Metabolites of human second-trimester amniotic fluid from uncomplicated singleton pregnancies, positive-ion mode

Amniotic fluid left over from diagnostic genetic amniocentesis was taken from singleton pregnancies with normal genetic testing and normal ultrasound anatomy. These samples served as the reference group in a study of twin-twin transfusion syndrome. By mid-gestation, amniotic fluid is formed largely from fetal urine and lung fluid, with contributions from the fetal membranes and the maternal circulation. Metabolites were extracted in aqueous acetonitrile, with extract volume matched to protein content, and profiled by aqueous normal-phase liquid chromatography–mass spectrometry in positive-ion mode.

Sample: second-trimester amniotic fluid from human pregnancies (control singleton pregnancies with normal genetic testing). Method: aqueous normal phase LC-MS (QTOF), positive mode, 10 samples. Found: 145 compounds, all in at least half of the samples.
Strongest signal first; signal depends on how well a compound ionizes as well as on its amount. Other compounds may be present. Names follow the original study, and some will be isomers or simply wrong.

- Chenodeoxycholic acid
- Choline
- Betaine
- Ornithine
- FA 17:1
- Carnitine
- CAR 2:0
- Phenylalanine
- Proline betaine
- Palmitoleic acid
- Aspartic acid
- Creatine
- Alanine
- MG 0:0/18:2/0:0
- Urea
- Valine
- Glutamine
- 5-Aminolevulinic acid
- FA 14:1
- LPC O-16:0
- Oleamide
- 1-Methylnicotinamide
- Threonine
- Phenethylamine
- N-Acetylaspartic acid
- N1-Methyl-2-pyridone-5-carboxamide
- CAR 4:0
- FA 13:1
- 1-Methylguanine
- Bilirubin
- Tyrosine
- CAR 3:0
- Imidazoleacetic acid
- 3-Aminoisobutyric acid
- CAR 5:0
- Tryptophan
- CE 2:0
- Methionine
- Guanidinoacetic acid
- CAR 8:0
- PC 34:2
- 2-Aminoisobutyric acid
- FA 18:1
- Phenylacetic acid
- 4-Acetamidobutanoic acid
- 1-Aminocyclopropanecarboxylic acid
- CAR 6:0
- Lanosterol
- Argininosuccinic acid
- Squalene
- Theobromine
- Spermidine
- Normetanephrine
- Citrulline
- 2-Acetamido-2-deoxy-beta-glucosylamine
- Caffeine
- Urocanic acid
- LPE 18:2
- Anandamide
- Nicotinamide N-oxide
- NAE 18:2
- Oleoylethanolamide
- Mead ethanolamide or NAE 20:3
- 2'-O-Methylinosine
- PC O-16:0/20:4
- Palmitic acid
- Histidine
- Deoxycarnitine
- Trigonelline
- Salsolinol
- Pyridoxine
- Phylloquinone
- Nicotinamide
- Stachyose
- FA 20:1
- 3-Methylhistidine
- alpha-Linolenic acid
- Quinolinic acid
- FA 20:2
- FA 20:3
- gamma-Linolenic acid
- Asparagine
- 1-Methyladenosine
- 3-Methyladenosine
- ADP-ribose
- Cytosine
- Adenosine
- UDP-N-acetylgalactosamine
- 2-Pyridylacetic acid
- Dihomo-gamma-linolenic acid
- Capric acid
- Serine
- Mead acid
- N-Acetylserotonin
- 5'-Methylthioadenosine
- Docosahexaenoic acid
- MG 14:0/0:0/0:0
- FAD
- Nonanoic acid
- GDP-glucose
- 13-cis-Retinoic acid
- Sedoheptulose 7-phosphate
- N-Palmitoyl dopamine
- Glutathione
- DG O-16:0/20:4/0:0
- Ribothymidine
- Hypoxanthine
- 9-cis-Retinoic acid
- Arachidic acid
- Retinal
- Adenine
- Hippuric acid
- Cortisone
- Retinyl palmitate
- Glutathione disulfide
- Guanine
- Palmitoylethanolamide
- Hydroxycotinine
- TG 14:0_14:0_14:0
- Hydrocinnamic acid
- Myristic acid
- AIR
- Uracil
- Stearidonic acid
- Nicotinamide mononucleotide
- UDP-Glucose
- FA 22:3
- Pyroglutamic acid
- 5'-Deoxyadenosine
- FA 19:2
- Caproic acid
- Acetyl-CoA
- Desmosterol
- AICA riboside
- 25-Hydroxycholesterol
- 4-Hydroxyphenylpyruvic acid
- Nervonic acid
- Cytidine
- Allantoin
- Folic acid
- CTP
- Noladin ether
- Riboflavin
- Dihydrouracil
- Valeric acid

After the bile acid chenodeoxycholic acid, small nitrogenous osmolytes and one-carbon compounds rank highest, including choline, betaine, proline betaine, carnitine and creatine. Short-chain acylcarnitines (acetyl- to octanoylcarnitine), free amino acids and urea follow, a mix consistent with fetal urinary and plasma input. Dietary compounds such as caffeine, theobromine and trigonelline point to maternal transfer, and because signal strength depends on how well each compound ionizes, ranks are only a rough guide to relative amounts.